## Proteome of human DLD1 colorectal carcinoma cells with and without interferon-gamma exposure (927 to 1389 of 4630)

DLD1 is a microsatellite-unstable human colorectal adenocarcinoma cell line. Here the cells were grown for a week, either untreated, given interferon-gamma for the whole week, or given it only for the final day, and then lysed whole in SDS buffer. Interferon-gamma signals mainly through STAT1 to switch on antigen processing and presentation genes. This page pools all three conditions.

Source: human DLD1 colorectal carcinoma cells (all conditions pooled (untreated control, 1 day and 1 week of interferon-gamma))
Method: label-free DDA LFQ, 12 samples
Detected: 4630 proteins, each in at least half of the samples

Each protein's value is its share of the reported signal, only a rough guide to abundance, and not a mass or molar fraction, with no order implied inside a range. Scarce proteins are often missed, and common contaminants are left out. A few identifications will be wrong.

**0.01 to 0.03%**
Symbol,Protein id,Protein
ABCD3,P28288,ATP-binding cassette sub-family D member 3
ABHD11,Q8NFV4,sn-1-specific diacylglycerol lipase ABHD11
ACAD9,Q9H845,"Complex I assembly factor ACAD9, mitochondrial"
ACBD3,Q9H3P7,Golgi resident protein GCP60
ACP1,P24666,Low molecular weight phosphotyrosine protein phosphatase
ACSF2,Q96CM8,"Medium-chain acyl-CoA ligase ACSF2, mitochondrial"
ACTL6A,O96019,Actin-like protein 6A
ADH5,P11766,Alcohol dehydrogenase class-3
ADK,P55263,Adenosine kinase
ADSL,P30566,Adenylosuccinate lyase
ADSS2,P30520,Adenylosuccinate synthetase isozyme 2
AGPS,O00116,"Alkyldihydroxyacetonephosphate synthase, peroxisomal"
AK1,P00568,Adenylate kinase isoenzyme 1
AK3,Q9UIJ7,"GTP:AMP phosphotransferase AK3, mitochondrial"
ALDH3A1,P30838,"Aldehyde dehydrogenase, dimeric NADP-preferring"
ALDH7A1,P49419,Alpha-aminoadipic semialdehyde dehydrogenase
ANXA7,P20073,Annexin A7
AP2M1,Q96CW1,AP-2 complex subunit mu
AP3B1,O00203,AP-3 complex subunit beta-1
AP3D1,O14617,AP-3 complex subunit delta-1
ARL6IP5,O75915,PRA1 family protein 3
ARPC1A,Q92747,Actin-related protein 2/3 complex subunit 1A
ARPC5,O15511,Actin-related protein 2/3 complex subunit 5
ASPH,Q12797,Aspartyl/asparaginyl beta-hydroxylase
ATP13A1,Q9HD20,Endoplasmic reticulum transmembrane helix translocase
ATP5MG,O75964,"ATP synthase F(0) complex subunit g, mitochondrial"
ATP5PF,P18859,"ATP synthase peripheral stalk subunit F6, mitochondrial"
ATP6V1B2,P21281,"V-type proton ATPase subunit B, brain isoform"
ATP6V1H,Q9UI12,V-type proton ATPase subunit H
ATXN10,Q9UBB4,Ataxin-10
BCAT2,O15382,"Branched-chain-amino-acid aminotransferase, mitochondrial"
BLVRA,P53004,Biliverdin reductase A
BOLA2,Q9H3K6,BolA-like protein 2
BOP1,Q14137,Ribosome biogenesis protein BOP1
BPNT1,O95861,"3'(2'),5'-bisphosphate nucleotidase 1"
C11orf54,Q9H0W9,Ester hydrolase C11orf54
CAPZA2,P47755,F-actin-capping protein subunit alpha-2
CBR1,P16152,Carbonyl reductase [NADPH] 1
CBX5,P45973,Chromobox protein homolog 5
CCAR1,Q8IX12,Cell division cycle and apoptosis regulator protein 1
CCDC6,Q16204,Coiled-coil domain-containing protein 6
CD2AP,Q9Y5K6,CD2-associated protein
CDC5L,Q99459,Cell division cycle 5-like protein
CEBPZ,Q03701,CCAAT/enhancer-binding protein zeta
CHCHD3,Q9NX63,MICOS complex subunit MIC19
CIAPIN1,Q6FI81,Anamorsin
CLIC4,Q9Y696,Chloride intracellular channel protein 4
CMBL,Q96DG6,Carboxymethylenebutenolidase homolog
CMPK1,P30085,UMP-CMP kinase
CNOT1,A5YKK6,CCR4-NOT transcription complex subunit 1
CNP,P09543,"2',3'-cyclic-nucleotide 3'-phosphodiesterase"
CNPY2,Q9Y2B0,Protein canopy homolog 2
COPS2,P61201,COP9 signalosome complex subunit 2
COPZ1,P61923,Coatomer subunit zeta-1
COX5A,P20674,"Cytochrome c oxidase subunit 5A, mitochondrial"
CPSF6,Q16630,Cleavage and polyadenylation specificity factor subunit 6
CPT1A,P50416,"Carnitine O-palmitoyltransferase 1, liver isoform"
CPT2,P23786,"Carnitine O-palmitoyltransferase 2, mitochondrial"
CRKL,P46109,Crk-like protein
CROCC,Q5TZA2,Rootletin
CSNK2A1/CSNK2A3,P68400,Casein kinase II subunit alpha
CTPS1,P17812,CTP synthase 1
CYP51A1,Q16850,Lanosterol 14-alpha demethylase
DCTPP1,Q9H773,dCTP pyrophosphatase 1
DDX23,Q9BUQ8,Probable ATP-dependent RNA helicase DDX23
DDX24,Q9GZR7,ATP-dependent RNA helicase DDX24
DDX27,Q96GQ7,Probable ATP-dependent RNA helicase DDX27
DDX6,P26196,Probable ATP-dependent RNA helicase DDX6
DFFA,O00273,DNA fragmentation factor subunit alpha
DHRS7,Q9Y394,Dehydrogenase/reductase SDR family member 7
DNAJA1,P31689,DnaJ homolog subfamily A member 1
DNAJA2,O60884,DnaJ homolog subfamily A member 2
DNAJB11,Q9UBS4,DnaJ homolog subfamily B member 11
DNAJC7,Q99615,DnaJ homolog subfamily C member 7
DNAJC8,O75937,DnaJ homolog subfamily C member 8
DRG1,Q9Y295,Developmentally-regulated GTP-binding protein 1
DYNC1I2,Q13409,Cytoplasmic dynein 1 intermediate chain 2
DYNC1LI1,Q9Y6G9,Cytoplasmic dynein 1 light intermediate chain 1
DYNC1LI2,O43237,Cytoplasmic dynein 1 light intermediate chain 2
EBNA1BP2,Q99848,Probable rRNA-processing protein EBP2
EBP,Q15125,"3-beta-hydroxysteroid-Delta(8),Delta(7)-isomerase"
ECI1,P42126,"Enoyl-CoA delta isomerase 1, mitochondrial"
EEF1E1,O43324,Eukaryotic translation elongation factor 1 epsilon-1
EFHD2,Q96C19,EF-hand domain-containing protein D2
EIF1/EIF1B,P41567,Eukaryotic translation initiation factor 1
EIF2AK2,P19525,"Interferon-induced, double-stranded RNA-activated protein kinase"
EIF2B1,Q14232,Translation initiation factor eIF2B subunit alpha
EIF3G,O75821,Eukaryotic translation initiation factor 3 subunit G
EIF3K,Q9UBQ5,Eukaryotic translation initiation factor 3 subunit K
EIF4A2,Q14240,Eukaryotic initiation factor 4A-II
ELOB,Q15370,Elongin-B
ELOC,Q15369,Elongin-C
EML4,Q9HC35,Echinoderm microtubule-associated protein-like 4
FAF2,Q96CS3,FAS-associated factor 2
FKBP1A,P62942,Peptidyl-prolyl cis-trans isomerase FKBP1A
FTSJ3,Q8IY81,pre-rRNA 2'-O-ribose RNA methyltransferase FTSJ3
FUBP3,Q96I24,Far upstream element-binding protein 3
GALE,Q14376,UDP-glucose 4-epimerase
GAPVD1,Q14C86,GTPase-activating protein and VPS9 domain-containing protein 1
GBE1,Q04446,"1,4-alpha-glucan-branching enzyme"
GBF1,Q92538,Golgi-specific brefeldin A-resistance guanine nucleotide exchange factor 1
GEMIN5,Q8TEQ6,Gem-associated protein 5
GFM1,Q96RP9,"Elongation factor G, mitochondrial"
GFUS,Q13630,GDP-L-fucose synthase
GGCT,O75223,Gamma-glutamylcyclotransferase
GNAI2,P04899,Guanine nucleotide-binding protein G(i) subunit alpha-2
GOLGA5,Q8TBA6,Golgin subfamily A member 5
GSTK1,Q9Y2Q3,Glutathione S-transferase kappa 1
H1-0,P07305,Histone H1.0
HACD3,Q9P035,Very-long-chain (3R)-3-hydroxyacyl-CoA dehydratase 3
HCFC1,P51610,Host cell factor 1
HDHD5,Q9BXW7,Haloacid dehalogenase-like hydrolase domain-containing 5
HINT1,P49773,Adenosine 5'-monophosphoramidase HINT1
HLA-C,P10321,"HLA class I histocompatibility antigen, C alpha chain"
HMBS,P08397,Porphobilinogen deaminase
HMGA1,P17096,High mobility group protein HMG-I/HMG-Y
HNRNPH2,P55795,Heterogeneous nuclear ribonucleoprotein H2
HP1BP3,Q5SSJ5,Heterochromatin protein 1-binding protein 3
HSD17B12,Q53GQ0,Very-long-chain 3-oxoacyl-CoA reductase
IGF2R,P11717,Cation-independent mannose-6-phosphate receptor
ILVBL,A1L0T0,2-hydroxyacyl-CoA lyase 2
IMPA1,P29218,Inositol monophosphatase 1
IPO9,Q96P70,Importin-9
ISOC1,Q96CN7,Isochorismatase domain-containing protein 1
ITGA6,P23229,Integrin alpha-6
ITGB1,P05556,Integrin beta-1
JPT1,Q9UK76,Jupiter microtubule associated homolog 1
JPT2,Q9H910,Jupiter microtubule associated homolog 2
KLC1,Q07866,Kinesin light chain 1
KPNA4,O00629,Importin subunit alpha-3
LACTB2,Q53H82,Endoribonuclease LACTB2
LBR,Q14739,Delta(14)-sterol reductase LBR
LMAN2,Q12907,Vesicular integral-membrane protein VIP36
LPP,Q93052,Lipoma-preferred partner
LSS,P48449,Lanosterol synthase
LYPLA1,O75608,Acyl-protein thioesterase 1
LYPLA2,O95372,Acyl-protein thioesterase 2
M6PR,P20645,Cation-dependent mannose-6-phosphate receptor
MAGOHB,Q96A72,Protein mago nashi homolog 2
MANF,P55145,Mesencephalic astrocyte-derived neurotrophic factor
MAP2K2,P36507,Dual specificity mitogen-activated protein kinase kinase 2
MAPK1,P28482,Mitogen-activated protein kinase 1
MAT2B,Q9NZL9,Methionine adenosyltransferase 2 subunit beta
MCCC2,Q9HCC0,"Methylcrotonoyl-CoA carboxylase beta chain, mitochondrial"
MMS19,Q96T76,MMS19 nucleotide excision repair protein homolog
MOGS,Q13724,Mannosyl-oligosaccharide glucosidase
MRPL12,P52815,Large ribosomal subunit protein bL12m
MRTO4,Q9UKD2,mRNA turnover protein 4 homolog
MT-CO2,P00403,Cytochrome c oxidase subunit 2
MTREX,P42285,Exosome RNA helicase MTR4
MYDGF,Q969H8,Myeloid-derived growth factor
MYO1B,O43795,Unconventional myosin-Ib
NAA15,Q9BXJ9,"N-alpha-acetyltransferase 15, NatA auxiliary subunit"
NAPG,Q99747,Gamma-soluble NSF attachment protein
NAPRT,Q6XQN6,Nicotinate phosphoribosyltransferase
NCKAP1,Q9Y2A7,Nck-associated protein 1
NDUFS1,P28331,"NADH-ubiquinone oxidoreductase 75 kDa subunit, mitochondrial"
NHERF1,O14745,Na(+)/H(+) exchange regulatory cofactor NHE-RF1
NIF3L1,Q9GZT8,NIF3-like protein 1
NIFK,Q9BYG3,MKI67 FHA domain-interacting nucleolar phosphoprotein
NIPSNAP1,Q9BPW8,Protein NipSnap homolog 1
NLN,Q9BYT8,"Neurolysin, mitochondrial"
NOMO1,Q15155,BOS complex subunit NOMO1
NSFL1C,Q9UNZ2,NSFL1 cofactor p47
NUDCD1,Q96RS6,NudC domain-containing protein 1
NUP133,Q8WUM0,Nuclear pore complex protein Nup133
NUP155,O75694,Nuclear pore complex protein Nup155
OAS3,Q9Y6K5,2'-5'-oligoadenylate synthase 3
OPA1,O60313,"Dynamin-like GTPase OPA1, mitochondrial"
OXSR1,O95747,Serine/threonine-protein kinase OSR1
PACSIN2,Q9UNF0,Protein kinase C and casein kinase substrate in neurons protein 2
PAFAH1B2,P68402,Platelet-activating factor acetylhydrolase IB subunit alpha2
PCBD1,P61457,Pterin-4-alpha-carbinolamine dehydratase
PCM1,Q15154,Pericentriolar material 1 protein
PCYOX1,Q9UHG3,Prenylcysteine oxidase 1
PDAP1,Q13442,28 kDa heat- and acid-stable phosphoprotein
PDCD5,O14737,Programmed cell death protein 5
PDCD6,O75340,Programmed cell death protein 6
PDHA1,P08559,"Pyruvate dehydrogenase E1 component subunit alpha, somatic form, mitochondrial"
PDS5A,Q29RF7,Sister chromatid cohesion protein PDS5 homolog A
PEPD,P12955,Xaa-Pro dipeptidase
PES1,O00541,Pescadillo homolog
PFAS,O15067,Phosphoribosylformylglycinamidine synthase
PGAM5,Q96HS1,"Serine/threonine-protein phosphatase PGAM5, mitochondrial"
PGRMC2,O15173,Membrane-associated progesterone receptor component 2
PHPT1,Q9NRX4,14 kDa phosphohistidine phosphatase
PLAA,Q9Y263,Phospholipase A-2-activating protein
PLS1,Q14651,Plastin-1
PLS3,P13797,Plastin-3
PMM2,O15305,Phosphomannomutase 2
PMPCA,Q10713,Mitochondrial-processing peptidase subunit alpha
PNPT1,Q8TCS8,"Polyribonucleotide nucleotidyltransferase 1, mitochondrial"
POLR2B,P30876,DNA-directed RNA polymerase II subunit RPB2
PPIF,P30405,"Peptidyl-prolyl cis-trans isomerase F, mitochondrial"
PPM1G,O15355,Protein phosphatase 1G
PPP1CB,P62140,Serine/threonine-protein phosphatase PP1-beta catalytic subunit
PPP1R12A,O14974,Protein phosphatase 1 regulatory subunit 12A
PREP,P48147,Prolyl endopeptidase
PRKAR2A,P13861,cAMP-dependent protein kinase type II-alpha regulatory subunit
PRPF40A,O75400,Pre-mRNA-processing factor 40 homolog A
PRPS2,P11908,Ribose-phosphate pyrophosphokinase 2
PSMD9,O00233,26S proteasome non-ATPase regulatory subunit 9
PSPC1,Q8WXF1,Paraspeckle component 1
PTER,Q96BW5,N-acetyltaurine hydrolase
PTPN1,P18031,Tyrosine-protein phosphatase non-receptor type 1
PTPN23,Q9H3S7,Tyrosine-protein phosphatase non-receptor type 23
PTPRF,P10586,Receptor-type tyrosine-protein phosphatase F
PTRH2,Q9Y3E5,"Peptidyl-tRNA hydrolase 2, mitochondrial"
PWP2,Q15269,Periodic tryptophan protein 2 homolog
PYCR2,Q96C36,Pyrroline-5-carboxylate reductase 2
RAB18,Q9NP72,Ras-related protein Rab-18
RAB21,Q9UL25,Ras-related protein Rab-21
RAB27B,O00194,Ras-related protein Rab-27B
RANGAP1,P46060,Ran GTPase-activating protein 1
RBM28,Q9NW13,RNA-binding protein 28
RBM39,Q14498,RNA-binding protein 39
RBM4,Q9BWF3,RNA-binding protein 4
RBM8A,Q9Y5S9,RNA-binding protein 8A
REEP5,Q00765,Receptor expression-enhancing protein 5
RPL22L1,Q6P5R6,Ribosomal protein eL22-like
RPL38,P63173,Large ribosomal subunit protein eL38
RRP1B,Q14684,Ribosomal RNA processing protein 1 homolog B
S100A14,Q9HCY8,Protein S100-A14
S100A16,Q96FQ6,Protein S100-A16
SACM1L,Q9NTJ5,Phosphatidylinositol-3-phosphatase SAC1
SAE1,Q9UBE0,SUMO-activating enzyme subunit 1
SART1,O43290,U4/U6.U5 tri-snRNP-associated protein 1
SART3,Q15020,"Spliceosome associated factor 3, U4/U6 recycling protein"
SBDS,Q9Y3A5,Ribosome maturation protein SBDS
SDCBP,O00560,Syntenin-1
SEC16A,O15027,Protein transport protein Sec16A
SEC23IP,Q9Y6Y8,SEC23-interacting protein
SEC24A,O95486,Protein transport protein Sec24A
SEC63,Q9UGP8,Translocation protein SEC63 homolog
SEPTIN11,Q9NVA2,Septin-11
SF1,Q15637,Splicing factor 1
SF3A2,Q15428,Splicing factor 3A subunit 2
SH3BGRL3,Q9H299,SH3 domain-binding glutamic acid-rich-like protein 3
SHMT1,P34896,"Serine hydroxymethyltransferase, cytosolic"
SHTN1,A0MZ66,Shootin-1
SKP1,P63208,S-phase kinase-associated protein 1
SLC16A1,P53985,Monocarboxylate transporter 1
SLC25A10,Q9UBX3,Mitochondrial dicarboxylate carrier
SLC25A11,Q02978,Mitochondrial 2-oxoglutarate/malate carrier protein
SMC2,O95347,Structural maintenance of chromosomes protein 2
SNRNP40,Q96DI7,U5 small nuclear ribonucleoprotein 40 kDa protein
SNRPE,P62304,Small nuclear ribonucleoprotein E
SNX6,Q9UNH7,Sorting nexin-6
SOD2,P04179,"Superoxide dismutase [Mn], mitochondrial"
SP100,P23497,Nuclear autoantigen Sp-100
SQOR,Q9Y6N5,"Sulfide:quinone oxidoreductase, mitochondrial"
SRI,P30626,Sorcin
SRP14,P37108,Signal recognition particle 14 kDa protein
SRRM1,Q8IYB3,Serine/arginine repetitive matrix protein 1
SSR1,P43307,Translocon-associated protein subunit alpha
SSR4,P51571,Translocon-associated protein subunit delta
STXBP2,Q15833,Syntaxin-binding protein 2
SUCLG2,Q96I99,"Succinate--CoA ligase [GDP-forming] subunit beta, mitochondrial"
SYAP1,Q96A49,Synapse-associated protein 1
TBL3,Q12788,Transducin beta-like protein 3
TBRG4,Q969Z0,FAST kinase domain-containing protein 4
TCEA1,P23193,Transcription elongation factor A protein 1
TCERG1,O14776,Transcription elongation regulator 1
TFAM,Q00059,"Transcription factor A, mitochondrial"
THOP1,P52888,Thimet oligopeptidase
THUMPD1,Q9NXG2,THUMP domain-containing protein 1
TIPRL,O75663,TIP41-like protein
TJP2,Q9UDY2,Tight junction protein 2
TM9SF3,Q9HD45,Transmembrane 9 superfamily member 3
TMEM14C,Q9P0S9,Transmembrane protein 14C
TMEM33,P57088,Transmembrane protein 33
TMOD3,Q9NYL9,Tropomodulin-3
TNKS1BP1,Q9C0C2,182 kDa tankyrase-1-binding protein
TNPO3,Q9Y5L0,Transportin-3
TOR1AIP1,Q5JTV8,Torsin-1A-interacting protein 1
TOR1AIP2,Q8NFQ8,Torsin-1A-interacting protein 2
TPP1,O14773,Tripeptidyl-peptidase 1
TPP2,P29144,Tripeptidyl-peptidase 2
TRA2B,P62995,Transformer-2 protein homolog beta
TRIM25,Q14258,E3 ubiquitin/ISG15 ligase TRIM25
TRIM26,Q12899,Tripartite motif-containing protein 26
TRMT10C,Q7L0Y3,tRNA methyltransferase 10 homolog C
TSR1,Q2NL82,Pre-rRNA-processing protein TSR1 homolog
TTC1,Q99614,Tetratricopeptide repeat protein 1
TUBA1A/TUBA3D/TUBA3C/…,Q71U36,Tubulin alpha-1A chain
TWF1,Q12792,Twinfilin-1
TWF2,Q6IBS0,Twinfilin-2
TXNDC17,Q9BRA2,Thioredoxin domain-containing protein 17
U2SURP,O15042,U2 snRNP-associated SURP motif-containing protein
UBAP2L,Q14157,Ubiquitin-associated protein 2-like
UBE2I,P63279,SUMO-conjugating enzyme UBC9
UBE2M,P61081,NEDD8-conjugating enzyme Ubc12
UBE2V2,Q15819,Ubiquitin-conjugating enzyme E2 variant 2
UCHL5,Q9Y5K5,Ubiquitin carboxyl-terminal hydrolase isozyme L5
UFL1,O94874,E3 UFM1-protein ligase 1
UMPS,P11172,Uridine 5'-monophosphate synthase
UQCRFS1/UQCRFS1P1,P47985,"Cytochrome b-c1 complex subunit Rieske, mitochondrial"
VASP,P50552,Vasodilator-stimulated phosphoprotein
VIL1,P09327,Villin-1
WDR12,Q9GZL7,Ribosome biogenesis protein WDR12
XPO5,Q9HAV4,Exportin-5
YBX3,P16989,Y-box-binding protein 3
ZC3HAV1,Q7Z2W4,Zinc finger CCCH-type antiviral protein 1
ZMPSTE24,O75844,CAAX prenyl protease 1 homolog
ZYX,Q15942,Zyxin

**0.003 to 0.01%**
Gene,Accession,Description
ACOT9,Q9Y305,"Acyl-coenzyme A thioesterase 9, mitochondrial"
ACOX3,O15254,Peroxisomal acyl-coenzyme A oxidase 3
ADPRS,Q9NX46,ADP-ribosylhydrolase ARH3
AIMP2,Q13155,Aminoacyl tRNA synthase complex-interacting multifunctional protein 2
ALDH3A2,P51648,Aldehyde dehydrogenase family 3 member A2
AP1G1,O43747,AP-1 complex subunit gamma-1
ARHGEF1,Q92888,Rho guanine nucleotide exchange factor 1
ARHGEF16,Q5VV41,Rho guanine nucleotide exchange factor 16
ATP2B1,P20020,Plasma membrane calcium-transporting ATPase 1
ATP6V1C1,P21283,V-type proton ATPase subunit C 1
BAG2,O95816,BAG family molecular chaperone regulator 2
BYSL,Q13895,Bystin
CAPG,P40121,Macrophage-capping protein
CD9,P21926,CD9 antigen
CHCHD2/CHCHD2P9,Q9Y6H1,Coiled-coil-helix-coiled-coil-helix domain-containing protein 2
CHERP,Q8IWX8,Calcium homeostasis endoplasmic reticulum protein
CHMP4B,Q9H444,Charged multivesicular body protein 4b
CHORDC1,Q9UHD1,Cysteine and histidine-rich domain-containing protein 1
CISD1,Q9NZ45,CDGSH iron-sulfur domain-containing protein 1
CISD2,Q8N5K1,CDGSH iron-sulfur domain-containing protein 2
CMAS,Q8NFW8,N-acylneuraminate cytidylyltransferase
CNN2,Q99439,Calponin-2
CNN3,Q15417,Calponin-3
COLGALT1,Q8NBJ5,Procollagen galactosyltransferase 1
COPS3,Q9UNS2,COP9 signalosome complex subunit 3
COPS5,Q92905,COP9 signalosome complex subunit 5
COX5B,P10606,"Cytochrome c oxidase subunit 5B, mitochondrial"
CPNE1,Q99829,Copine-1
CRK,P46108,Adapter molecule crk
CRYBG1,Q9Y4K1,Beta/gamma crystallin domain-containing protein 1
CSDE1,O75534,Cold shock domain-containing protein E1
CSNK1A1,P48729,Casein kinase I isoform alpha
CSNK2B,P67870,Casein kinase II subunit beta
CSTF2,P33240,Cleavage stimulation factor subunit 2
CTSB,P07858,Cathepsin B
CUL1,Q13616,Cullin-1
CUL3,Q13618,Cullin-3
CUL4B,Q13620,Cullin-4B
DBNL,Q9UJU6,Drebrin-like protein
DDX19A,Q9NUU7,ATP-dependent RNA helicase DDX19A
DHX30,Q7L2E3,ATP-dependent RNA helicase DHX30
DPYSL3,Q14195,Dihydropyrimidinase-related protein 3
DTYMK,P23919,Thymidylate kinase
DUT,P33316,"Deoxyuridine 5'-triphosphate nucleotidohydrolase, mitochondrial"
DYNLL2,Q96FJ2,"Dynein light chain 2, cytoplasmic"
ECHDC1,Q9NTX5,Ethylmalonyl-CoA decarboxylase
EGFR,P00533,Epidermal growth factor receptor
EIF2A,Q9BY44,Eukaryotic translation initiation factor 2A
EIF2B4,Q9UI10,Translation initiation factor eIF2B subunit delta
EIF4E,P06730,Eukaryotic translation initiation factor 4E
EMD,P50402,Emerin
ESD,P10768,S-formylglutathione hydrolase
FAM162A,Q96A26,Protein FAM162A
FECH,P22830,"Ferrochelatase, mitochondrial"
FKBP3,Q00688,Peptidyl-prolyl cis-trans isomerase FKBP3
GAA,P10253,Lysosomal alpha-glucosidase
GATD3,P0DPI2,"Glutamine amidotransferase-like class 1 domain-containing protein 3, mitochondrial"
GET3,O43681,ATPase GET3
GOLGA2,Q08379,Golgin subfamily A member 2
GOLGA3,Q08378,Golgin subfamily A member 3
GORASP2,Q9H8Y8,Golgi reassembly-stacking protein 2
GPS1,Q13098,COP9 signalosome complex subunit 1
GRWD1,Q9BQ67,Glutamate-rich WD repeat-containing protein 1
GTF2I,P78347,General transcription factor II-I
GYS1,P13807,"Glycogen [starch] synthase, muscle"
HAT1,O14929,Histone acetyltransferase type B catalytic subunit
HIBADH,P31937,"3-hydroxyisobutyrate dehydrogenase, mitochondrial"
HMGB3,O15347,High mobility group protein B3
HMGN1,P05114,Non-histone chromosomal protein HMG-14
HMOX2,P30519,Heme oxygenase 2
IDE,P14735,Insulin-degrading enzyme
IDH3B,O43837,"Isocitrate dehydrogenase [NAD] subunit beta, mitochondrial"
IDI1,Q13907,Isopentenyl-diphosphate Delta-isomerase 1
IFT25,Q9Y547,Intraflagellar transport protein 25 homolog
ITGA2,P17301,Integrin alpha-2
KPNA6,O60684,Importin subunit alpha-7
LPCAT2,Q7L5N7,Lysophosphatidylcholine acyltransferase 2
LYAR,Q9NX58,Cell growth-regulating nucleolar protein
LYPLAL1,Q5VWZ2,Lysophospholipase-like protein 1
MIPEP,Q99797,Mitochondrial intermediate peptidase
MMUT,P22033,"Methylmalonyl-CoA mutase, mitochondrial"
MRPL13,Q9BYD1,Large ribosomal subunit protein uL13m
MTA2,O94776,Metastasis-associated protein MTA2
NAPA,P54920,Alpha-soluble NSF attachment protein
NCEH1,Q6PIU2,Neutral cholesterol ester hydrolase 1
NEK9,Q8TD19,Serine/threonine-protein kinase Nek9
NIT2,Q9NQR4,Omega-amidase NIT2
NOS2,P35228,"Nitric oxide synthase, inducible"
NUDCD2,Q8WVJ2,NudC domain-containing protein 2
NUFIP2,Q7Z417,FMR1-interacting protein NUFIP2
NUP54,Q7Z3B4,Nucleoporin p54
NUP62,P37198,Nuclear pore glycoprotein p62
NUP98,P52948,Nuclear pore complex protein Nup98-Nup96
PDP1,Q9P0J1,"[Pyruvate dehydrogenase [acetyl-transferring]]-phosphatase 1, mitochondrial"
PFDN2,Q9UHV9,Prefoldin subunit 2
PGRMC1,O00264,Membrane-associated progesterone receptor component 1
PICALM,Q13492,Phosphatidylinositol-binding clathrin assembly protein
PLRG1,O43660,Pleiotropic regulator 1
PMPCB,O75439,Mitochondrial-processing peptidase subunit beta
POMP,Q9Y244,Proteasome maturation protein
PRRC1,Q96M27,Protein PRRC1
PSME3,P61289,Proteasome activator complex subunit 3
PSMG2,Q969U7,Proteasome assembly chaperone 2
PSPH,P78330,Phosphoserine phosphatase
PTPN11,Q06124,Tyrosine-protein phosphatase non-receptor type 11
PUS7,Q96PZ0,Pseudouridylate synthase 7 homolog
QNG1,Q5T6V5,Queuosine 5'-phosphate N-glycosylase/hydrolase
RAB3GAP1,Q15042,Rab3 GTPase-activating protein catalytic subunit
RAB3GAP2,Q9H2M9,Rab3 GTPase-activating protein non-catalytic subunit
RABL6,Q3YEC7,Rab-like protein 6
RAD50,Q92878,DNA repair protein RAD50
RALY,Q9UKM9,RNA-binding protein Raly
RBBP4,Q09028,Histone-binding protein RBBP4
RBM3,P98179,RNA-binding protein 3
RER1,O15258,Protein RER1
RFC2,P35250,Replication factor C subunit 2
RNPS1,Q15287,RNA-binding protein with serine-rich domain 1
RPA2,P15927,Replication protein A 32 kDa subunit
RRS1,Q15050,Ribosome biogenesis regulatory protein homolog
S100A4,P26447,Protein S100-A4
SCRIB,Q14160,Protein scribble homolog
SEC13,P55735,Protein SEC13 homolog
SGPL1,O95470,Sphingosine-1-phosphate lyase 1
SLC25A13,Q9UJS0,"Electrogenic aspartate/glutamate antiporter SLC25A13, mitochondrial"
SNRPB2,P08579,U2 small nuclear ribonucleoprotein B''
SNRPC,P09234,U1 small nuclear ribonucleoprotein C
SNRPF,P62306,Small nuclear ribonucleoprotein F
SNX5,Q9Y5X3,Sorting nexin-5
SRP9,P49458,Signal recognition particle 9 kDa protein
SRSF11,Q05519,Serine/arginine-rich splicing factor 11
STT3B,Q8TCJ2,Dolichyl-diphosphooligosaccharide--protein glycosyltransferase subunit STT3B
SUPT5H,O00267,Transcription elongation factor SPT5
SYNE1,Q8NF91,Nesprin-1
TBC1D4,O60343,TBC1 domain family member 4
TBL2,Q9Y4P3,Transducin beta-like protein 2
TM9SF2,Q99805,Transmembrane 9 superfamily member 2
TMED10,P49755,Transmembrane emp24 domain-containing protein 10
TMED2,Q15363,Transmembrane emp24 domain-containing protein 2
TMED4,Q7Z7H5,Transmembrane emp24 domain-containing protein 4
TOMM22,Q9NS69,Mitochondrial import receptor subunit TOM22 homolog
TSPO,P30536,Translocator protein
TXNDC12,O95881,Thioredoxin domain-containing protein 12
UBA3,Q8TBC4,NEDD8-activating enzyme E1 catalytic subunit
UBE2D3/UBE2D2,P61077,Ubiquitin-conjugating enzyme E2 D3
UBE2O,Q9C0C9,(E3-independent) E2 ubiquitin-conjugating enzyme
UBTF,P17480,Nucleolar transcription factor 1
UNC45A,Q9H3U1,Protein unc-45 homolog A
UQCR10,Q9UDW1,Cytochrome b-c1 complex subunit 9
UROD,P06132,Uroporphyrinogen decarboxylase
USP15,Q9Y4E8,Ubiquitin carboxyl-terminal hydrolase 15
USP7,Q93009,Ubiquitin carboxyl-terminal hydrolase 7
VPS29,Q9UBQ0,Vacuolar protein sorting-associated protein 29
VPS4B,O75351,Vacuolar protein sorting-associated protein 4B
WDR3,Q9UNX4,WD repeat-containing protein 3
XPNPEP1,Q9NQW7,Xaa-Pro aminopeptidase 1
YKT6,O15498,Synaptobrevin homolog YKT6
ZC3H15,Q8WU90,Zinc finger CCCH domain-containing protein 15
ZNF207,O43670,BUB3-interacting and GLEBS motif-containing protein ZNF207